# Cadherin-13 (CDH13), Equus caballus

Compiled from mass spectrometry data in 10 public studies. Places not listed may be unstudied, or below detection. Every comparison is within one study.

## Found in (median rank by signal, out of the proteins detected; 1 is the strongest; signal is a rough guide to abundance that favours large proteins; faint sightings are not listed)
• superficial digital flexor tendon: rank 59 of 4600 (1 study)
• common digital extensor tendon: rank 65 of 3800 (1 study)
• deep digital flexor tendon: rank 81 of 3900 (1 study)
• right ventricle: rank 150 of 4600 (1 study)
• right atrium: rank 220 of 3900 (2 studies, 140 to 300)
• left ventricle: rank 220 of 3600 (2 studies, 130 to 310)
• blood serum: rank 53 of 110 (1 study)
• left atrium: rank 290 of 3100 (3 studies, 200 to 350)
• dental pulp: rank 560 of 880 (1 study)
• articular cartilage: rank 1200 of 3000 (1 study)
• endometrium: rank 970 of 2000 (1 study)
• myofibroblasts: rank 2100 of 3200 (1 study)

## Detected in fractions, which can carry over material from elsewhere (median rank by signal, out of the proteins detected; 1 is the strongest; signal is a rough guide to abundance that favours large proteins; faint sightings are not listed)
• blood plasma, depleted of abundant proteins: rank 160 of 930 (1 study)